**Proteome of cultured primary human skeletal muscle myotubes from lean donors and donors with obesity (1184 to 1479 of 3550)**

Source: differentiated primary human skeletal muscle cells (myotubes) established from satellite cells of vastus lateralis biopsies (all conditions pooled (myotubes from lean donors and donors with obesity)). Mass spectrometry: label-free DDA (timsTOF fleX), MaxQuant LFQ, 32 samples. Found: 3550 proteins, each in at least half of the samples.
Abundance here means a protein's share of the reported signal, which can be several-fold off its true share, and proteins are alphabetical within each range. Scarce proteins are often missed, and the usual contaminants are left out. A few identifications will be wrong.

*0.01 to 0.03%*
symbol	accession	name
ABCD3	P28288	ATP-binding cassette sub-family D member 3
ABCE1	P61221	ATP-binding cassette sub-family E member 1
ABHD10	Q9NUJ1	Palmitoyl-protein thioesterase ABHD10, mitochondrial
ACAT2	Q9BWD1	Acetyl-CoA acetyltransferase, cytosolic
ACBD3	Q9H3P7	Golgi resident protein GCP60
ACOT7	O00154	Cytosolic acyl coenzyme A thioester hydrolase
ACSL4	O60488	Long-chain-fatty-acid--CoA ligase 4
ADGRL2	O95490	Adhesion G protein-coupled receptor L2
ADPGK	Q9BRR6	ADP-dependent glucokinase
ADSS2	P30520	Adenylosuccinate synthetase isozyme 2
AHSA1	O95433	Activator of 90 kDa heat shock protein ATPase homolog 1
AK4	P27144	Adenylate kinase 4, mitochondrial
ALDH6A1	Q02252	Methylmalonate-semialdehyde/malonate-semialdehyde dehydrogenase [acylating], mitochondrial
ANKFY1	Q9P2R3	Rabankyrin-5
ANP32A	P39687	Acidic leucine-rich nuclear phosphoprotein 32 family member A
AP1B1	Q10567	AP-1 complex subunit beta-1
AP1M1	Q9BXS5	AP-1 complex subunit mu-1
AP3M1	Q9Y2T2	AP-3 complex subunit mu-1
APEH	P13798	Acylamino-acid-releasing enzyme
API5	Q9BZZ5	Apoptosis inhibitor 5
ARFGAP1	Q8N6T3	ADP-ribosylation factor GTPase-activating protein 1
ARL1	P40616	ADP-ribosylation factor-like protein 1
ARMCX2	Q7L311	Armadillo repeat-containing X-linked protein 2
ARMCX3	Q9UH62	Armadillo repeat-containing X-linked protein 3
ARPC5L	Q9BPX5	Actin-related protein 2/3 complex subunit 5-like protein
ATAD3A	Q9NVI7	ATPase family AAA domain-containing protein 3A
ATP5ME	P56385	ATP synthase F(0) complex subunit e, mitochondrial
BIN1	O00499	Myc box-dependent-interacting protein 1
BPNT1	O95861	3'(2'),5'-bisphosphate nucleotidase 1
BROX	Q5VW32	BRO1 domain-containing protein BROX
BUB3	O43684	Mitotic checkpoint protein BUB3
C3	P01024	Complement C3
C8orf82	Q6P1X6	UPF0598 protein C8orf82
CAD	P27708	Multifunctional protein CAD
CARS1	P49589	Cysteine--tRNA ligase, cytoplasmic
CAT	P04040	Catalase
CD151	P48509	CD151 antigen
CD47	Q08722	Leukocyte surface antigen CD47
CD63	P08962	CD63 antigen
CDK5RAP3	Q96JB5	CDK5 regulatory subunit-associated protein 3
CHCHD2/CHCHD2P9	Q9Y6H1	Coiled-coil-helix-coiled-coil-helix domain-containing protein 2
CHCHD3	Q9NX63	MICOS complex subunit MIC19
CHMP4B	Q9H444	Charged multivesicular body protein 4b
CLIC2	O15247	Chloride intracellular channel protein 2
COMMD9	Q9P000	COMM domain-containing protein 9
CPNE3	O75131	Copine-3
CPOX	P36551	Oxygen-dependent coproporphyrinogen-III oxidase, mitochondrial
CPPED1	Q9BRF8	Serine/threonine-protein phosphatase CPPED1
CPQ	Q9Y646	Carboxypeptidase Q
CPT1A	P50416	Carnitine O-palmitoyltransferase 1, liver isoform
CRAT	P43155	Carnitine O-acetyltransferase
CRK	P46108	Adapter molecule crk
CRYZ	Q08257	Quinone oxidoreductase
CSDE1	O75534	Cold shock domain-containing protein E1
CYB5R1	Q9UHQ9	NADH-cytochrome b5 reductase 1
CYFIP1	Q7L576	Cytoplasmic FMR1-interacting protein 1
CYGB	Q8WWM9	Cytoglobin
CZIB	Q9NWV4	CXXC motif containing zinc binding protein
DAB2	P98082	Disabled homolog 2
DDAH1	O94760	N(G),N(G)-dimethylarginine dimethylaminohydrolase 1
DDX6	P26196	Probable ATP-dependent RNA helicase DDX6
DERA	Q9Y315	Deoxyribose-phosphate aldolase
DHRS7	Q9Y394	Dehydrogenase/reductase SDR family member 7
DIABLO	Q9NR28	Diablo IAP-binding mitochondrial protein
DIAPH2	O60879	Protein diaphanous homolog 2
DNAJB11	Q9UBS4	DnaJ homolog subfamily B member 11
DNPEP	Q9ULA0	Aspartyl aminopeptidase
DPP7	Q9UHL4	Dipeptidyl peptidase 2
DST	Q03001	Dystonin
DYNC1LI2	O43237	Cytoplasmic dynein 1 light intermediate chain 2
EBP	Q15125	3-beta-hydroxysteroid-Delta(8),Delta(7)-isomerase
ECI2	O75521	Enoyl-CoA delta isomerase 2
ECPAS	Q5VYK3	Proteasome adapter and scaffold protein ECM29
EIF2A	Q9BY44	Eukaryotic translation initiation factor 2A
EIF2S2	P20042	Eukaryotic translation initiation factor 2 subunit 2
EIF3D	O15371	Eukaryotic translation initiation factor 3 subunit D
EIF3E	P60228	Eukaryotic translation initiation factor 3 subunit E
EIF3H	O15372	Eukaryotic translation initiation factor 3 subunit H
EIF5	P55010	Eukaryotic translation initiation factor 5
ELAVL1	Q15717	ELAV-like protein 1
ELOB	Q15370	Elongin-B
ENG	P17813	Endoglin
EPN1	Q9Y6I3	Epsin-1
ERAP1	Q9NZ08	Endoplasmic reticulum aminopeptidase 1
ERC1	Q8IUD2	ELKS/Rab6-interacting/CAST family member 1
ESYT2	A0FGR8	Extended synaptotagmin-2
ETHE1	O95571	Persulfide dioxygenase ETHE1, mitochondrial
EXOC2	Q96KP1	Exocyst complex component 2
FDXR	P22570	NADPH:adrenodoxin oxidoreductase, mitochondrial
FECH	P22830	Ferrochelatase, mitochondrial
FKBP11	Q9NYL4	Peptidyl-prolyl cis-trans isomerase FKBP11
FKBP3	Q00688	Peptidyl-prolyl cis-trans isomerase FKBP3
FKBP8	Q14318	Peptidyl-prolyl cis-trans isomerase FKBP8
FLOT2	Q14254	Flotillin-2
GALNT2	Q10471	Polypeptide N-acetylgalactosaminyltransferase 2
GATD3	P0DPI2	Glutamine amidotransferase-like class 1 domain-containing protein 3, mitochondrial
GFPT1	Q06210	Glutamine--fructose-6-phosphate aminotransferase [isomerizing] 1
GFUS	Q13630	GDP-L-fucose synthase
GGH	Q92820	Gamma-glutamyl hydrolase
GIGYF2	Q6Y7W6	GRB10-interacting GYF protein 2
GLIPR2	Q9H4G4	Golgi-associated plant pathogenesis-related protein 1
GLRX3	O76003	Glutaredoxin-3
GMPPB	Q9Y5P6	Mannose-1-phosphate guanylyltransferase catalytic subunit beta
GNAI1	P63096	Guanine nucleotide-binding protein G(i) subunit alpha-1
GNAQ	P50148	Guanine nucleotide-binding protein G(q) subunit alpha
GOLIM4	O00461	Golgi integral membrane protein 4
GOLT1B	Q9Y3E0	Vesicle transport protein GOT1B
H6PD	O95479	GDH/6PGL endoplasmic bifunctional protein
HARS1	P12081	Histidine--tRNA ligase, cytoplasmic
HDGFL2	Q7Z4V5	Hepatoma-derived growth factor-related protein 2
HEBP2	Q9Y5Z4	Heme-binding protein 2
HERC4	Q5GLZ8	Probable E3 ubiquitin-protein ligase HERC4
HGS	O14964	Hepatocyte growth factor-regulated tyrosine kinase substrate
HLA-C	P10321	HLA class I histocompatibility antigen, C alpha chain
HMGCL	P35914	Hydroxymethylglutaryl-CoA lyase, mitochondrial
HNRNPDL	O14979	Heterogeneous nuclear ribonucleoprotein D-like
HNRNPUL1	Q9BUJ2	Heterogeneous nuclear ribonucleoprotein U-like protein 1
HRAS	P01112	GTPase HRas
HSPH1	Q92598	Heat shock protein 105 kDa
HUWE1	Q7Z6Z7	E3 ubiquitin-protein ligase HUWE1
IFI16	Q16666	Gamma-interferon-inducible protein 16
IGF2R	P11717	Cation-independent mannose-6-phosphate receptor
ILK	Q13418	Scaffold protein ILK
IMPDH2	P12268	Inosine-5'-monophosphate dehydrogenase 2
INF2	Q27J81	Inverted formin-2
IPO7	O95373	Importin-7
ISOC2	Q96AB3	Isochorismatase domain-containing protein 2
ITGA2	P17301	Integrin alpha-2
KARS1	Q15046	Lysine--tRNA ligase
KCTD12	Q96CX2	BTB/POZ domain-containing protein KCTD12
KPNA3	O00505	Importin subunit alpha-4
KPNA4	O00629	Importin subunit alpha-3
L3HYPDH	Q96EM0	Trans-3-hydroxy-L-proline dehydratase
LETM1	O95202	Mitochondrial proton/calcium exchanger protein
LMNB2	Q03252	Lamin-B2
LONP1	P36776	Lon protease homolog, mitochondrial
LOX	P28300	Protein-lysine 6-oxidase
LRPAP1	P30533	Alpha-2-macroglobulin receptor-associated protein
LSM2	Q9Y333	U6 snRNA-associated Sm-like protein LSm2
MAP1LC3B/MAP1LC3B2	Q9GZQ8	Microtubule-associated protein 1 light chain 3 beta
MAP1S	Q66K74	Microtubule-associated protein 1S
MAP2K2	P36507	Dual specificity mitogen-activated protein kinase kinase 2
MAPRE3	Q9UPY8	Microtubule-associated protein RP/EB family member 3
MAT2A	P31153	S-adenosylmethionine synthase isoform type-2
MCCC2	Q9HCC0	Methylcrotonoyl-CoA carboxylase beta chain, mitochondrial
MCU	Q8NE86	Calcium uniporter protein, mitochondrial
ME1	P48163	NADP-dependent malic enzyme
MIEN1	Q9BRT3	Migration and invasion enhancer 1
MLEC	Q14165	Malectin
MMP14	P50281	Matrix metalloproteinase-14
MOGS	Q13724	Mannosyl-oligosaccharide glucosidase
MPDU1	O75352	Mannose-P-dolichol utilization defect 1 protein
MPI	P34949	Mannose-6-phosphate isomerase
MPST	P25325	3-mercaptopyruvate sulfurtransferase
MRPL39	Q9NYK5	Large ribosomal subunit protein mL39
MTDH	Q86UE4	Protein LYRIC
MVD	P53602	Diphosphomevalonate decarboxylase
MYH10	P35580	Myosin-10
NAE1	Q13564	NEDD8-activating enzyme E1 regulatory subunit
NAXE	Q8NCW5	NAD(P)H-hydrate epimerase
NCLN	Q969V3	BOS complex subunit NCLN
NDRG1	Q92597	Protein NDRG1
NDUFA10	O95299	NADH dehydrogenase [ubiquinone] 1 alpha subcomplex subunit 10, mitochondrial
NDUFA11	Q86Y39	NADH dehydrogenase [ubiquinone] 1 alpha subcomplex subunit 11
NDUFS1	P28331	NADH-ubiquinone oxidoreductase 75 kDa subunit, mitochondrial
NDUFS3	O75489	NADH dehydrogenase [ubiquinone] iron-sulfur protein 3, mitochondrial
NEK9	Q8TD19	Serine/threonine-protein kinase Nek9
NIBAN1	Q9BZQ8	Protein Niban 1
NME3	Q13232	Nucleoside diphosphate kinase 3
NOMO2/NOMO3	Q5JPE7	BOS complex subunit NOMO2
NOP10	Q9NPE3	H/ACA ribonucleoprotein complex subunit 3
NOP56	O00567	Nucleolar protein 56
NOP58	Q9Y2X3	Nucleolar protein 58
NPC1	O15118	NPC intracellular cholesterol transporter 1
NPM3	O75607	Nucleoplasmin-3
NRP1	O14786	Neuropilin-1
NRXN3	Q9Y4C0	Neurexin-3
NTMT1	Q9BV86	N-terminal Xaa-Pro-Lys N-methyltransferase 1
NUDT21	O43809	Cleavage and polyadenylation specificity factor subunit 5
NUDT5	Q9UKK9	ADP-sugar pyrophosphatase
NUFIP2	Q7Z417	FMR1-interacting protein NUFIP2
NUMA1	Q14980	Nuclear mitotic apparatus protein 1
NUP205	Q92621	Nuclear pore complex protein Nup205
NUP88	Q99567	Nuclear pore complex protein Nup88
OSBP	P22059	Oxysterol-binding protein 1
OSTF1	Q92882	Osteoclast-stimulating factor 1
PALLD	Q8WX93	Palladin
PALM	O75781	Paralemmin-1
PARP4	Q9UKK3	Protein mono-ADP-ribosyltransferase PARP4
PBXIP1	Q96AQ6	Pre-B-cell leukemia transcription factor-interacting protein 1
PCK2	Q16822	Phosphoenolpyruvate carboxykinase [GTP], mitochondrial
PDCD4	Q53EL6	Programmed cell death protein 4
PDIA5	Q14554	Protein disulfide-isomerase A5
PDLIM7	Q9NR12	PDZ and LIM domain protein 7
PFDN5	Q99471	Prefoldin subunit 5
PGM2	Q96G03	Phosphopentomutase
PITRM1	Q5JRX3	Presequence protease, mitochondrial
PLBD2	Q8NHP8	Putative phospholipase B-like 2
POFUT1	Q9H488	GDP-fucose protein O-fucosyltransferase 1
POR	P16435	NADPH--cytochrome P450 reductase
PPA2	Q9H2U2	Inorganic pyrophosphatase 2, mitochondrial
PPP1CC	P36873	Serine/threonine-protein phosphatase PP1-gamma catalytic subunit
PPP2R2A	P63151	Serine/threonine-protein phosphatase 2A 55 kDa regulatory subunit B alpha isoform
PPP5C	P53041	Serine/threonine-protein phosphatase 5
PRCP	P42785	Lysosomal Pro-X carboxypeptidase
PREP	P48147	Prolyl endopeptidase
PRKRA	O75569	Interferon-inducible double-stranded RNA-dependent protein kinase activator A
PRNP	P04156	Major prion protein
PRPF8	Q6P2Q9	Pre-mRNA-processing-splicing factor 8
PSMD6	Q15008	26S proteasome non-ATPase regulatory subunit 6
PSME3	P61289	Proteasome activator complex subunit 3
PYCR1	P32322	Pyrroline-5-carboxylate reductase 1, mitochondrial
RAB3GAP1	Q15042	Rab3 GTPase-activating protein catalytic subunit
RAB5B	P61020	Ras-related protein Rab-5B
RAB8A	P61006	Ras-related protein Rab-8A
RAD23A	P54725	UV excision repair protein RAD23 homolog A
RALB	P11234	Ras-related protein Ral-B
RALY	Q9UKM9	RNA-binding protein Raly
RANBP1	P43487	Ran-specific GTPase-activating protein
RBBP4	Q09028	Histone-binding protein RBBP4
RBMS1/RBMS3	P29558	RNA-binding motif, single-stranded-interacting protein 1
RBX1	P62877	E3 ubiquitin-protein ligase RBX1
REXO2	Q9Y3B8	Oligoribonuclease, mitochondrial
RO60	P10155	RNA-binding protein RO60
ROCK1	Q13464	Rho-associated protein kinase 1
RRAGA	Q7L523	Ras-related GTP-binding protein A
RRAGC/RRAGD	Q9HB90	Ras-related GTP-binding protein C
RRAS	P10301	Ras-related protein R-Ras
RTCA	O00442	RNA 3'-terminal phosphate cyclase
SACM1L	Q9NTJ5	Phosphatidylinositol-3-phosphatase SAC1
SAMM50	Q9Y512	Sorting and assembly machinery component 50 homolog
SCAMP2	O15127	Secretory carrier-associated membrane protein 2
SCCPDH	Q8NBX0	Saccharopine dehydrogenase-like oxidoreductase
SDHB	P21912	Succinate dehydrogenase [ubiquinone] iron-sulfur subunit, mitochondrial
SEC23IP	Q9Y6Y8	SEC23-interacting protein
SEC24C	P53992	Protein transport protein Sec24C
SEPHS1	P49903	Selenide, water dikinase 1
SERBP1	Q8NC51	SERPINE1 mRNA-binding protein 1
SERINC1	Q9NRX5	Serine incorporator 1
SETD7	Q8WTS6	Histone-lysine N-methyltransferase SETD7
SF3B3	Q15393	Splicing factor 3B subunit 3
SFN	P31947	14-3-3 protein sigma
SIAE	Q9HAT2	Sialate O-acetylesterase
SIL1	Q9H173	Nucleotide exchange factor SIL1
SKIC3	Q6PGP7	Superkiller complex protein 3
SLC25A12	O75746	Electrogenic aspartate/glutamate antiporter SLC25A12, mitochondrial
SLC25A13	Q9UJS0	Electrogenic aspartate/glutamate antiporter SLC25A13, mitochondrial
SLC25A24	Q6NUK1	Mitochondrial adenyl nucleotide antiporter SLC25A24
SLC30A7	Q8NEW0	Zinc transporter 7
SLC44A1	Q8WWI5	Choline transporter-like protein 1
SLC67A1	Q96BI1	Solute carrier family 67 member A1
SLIRP	Q9GZT3	SRA stem-loop-interacting RNA-binding protein, mitochondrial
SNRNP200	O75643	U5 small nuclear ribonucleoprotein 200 kDa helicase
SNRNP70	P08621	U1 small nuclear ribonucleoprotein 70 kDa
SNRPA	P09012	U1 small nuclear ribonucleoprotein A
SNRPA1	P09661	U2 small nuclear ribonucleoprotein A'
SNX1	Q13596	Sorting nexin-1
SNX2	O60749	Sorting nexin-2
SNX3	O60493	Sorting nexin-3
SPCS3	P61009	Signal peptidase complex subunit 3
SRSF2/SRSF8	Q01130	Serine/arginine-rich splicing factor 2
SRSF7	Q16629	Serine/arginine-rich splicing factor 7
STAT2	P52630	Signal transducer and activator of transcription 2
STING1	Q86WV6	Stimulator of interferon genes protein
SUCLA2	Q9P2R7	Succinate--CoA ligase [ADP-forming] subunit beta, mitochondrial
SUSD2	Q9UGT4	Sushi domain-containing protein 2
SWAP70	Q9UH65	Switch-associated protein 70
TAF15	Q92804	TATA-binding protein-associated factor 2N
TBC1D9B	Q66K14	TBC1 domain family member 9B
THOC6	Q86W42	THO complex subunit 6
TIMM13	Q9Y5L4	Mitochondrial import inner membrane translocase subunit Tim13
TIMP1	P01033	Metalloproteinase inhibitor 1
TM9SF2	Q99805	Transmembrane 9 superfamily member 2
TM9SF3	Q9HD45	Transmembrane 9 superfamily member 3
TMEM33	P57088	Transmembrane protein 33
TMX1	Q9H3N1	Thioredoxin-related transmembrane protein 1
TMX3	Q96JJ7	Protein disulfide-isomerase TMX3
TNKS1BP1	Q9C0C2	182 kDa tankyrase-1-binding protein
TNPO3	Q9Y5L0	Transportin-3
TOMM6	Q96B49	Mitochondrial import receptor subunit TOM6 homolog
TP53I3	Q53FA7	Quinone oxidoreductase PIG3
TRIM68	Q6AZZ1	E3 ubiquitin-protein ligase TRIM68
TRIOBP	Q9H2D6	TRIO and F-actin-binding protein
TST	Q16762	Thiosulfate sulfurtransferase
TXNDC12	O95881	Thioredoxin domain-containing protein 12
TYMP	P19971	Thymidine phosphorylase
UBXN4	Q92575	UBX domain-containing protein 4
UFD1	Q92890	Ubiquitin recognition factor in ER-associated degradation protein 1
UFL1	O94874	E3 UFM1-protein ligase 1
UPF1	Q92900	Regulator of nonsense transcripts 1
UQCR10	Q9UDW1	Cytochrome b-c1 complex subunit 9
UQCRFS1	P47985	Cytochrome b-c1 complex subunit Rieske, mitochondrial
VASP	P50552	Vasodilator-stimulated phosphoprotein
VPS26C	O14972	Vacuolar protein sorting-associated protein 26C
VPS29	Q9UBQ0	Vacuolar protein sorting-associated protein 29
VPS4B	O75351	Vacuolar protein sorting-associated protein 4B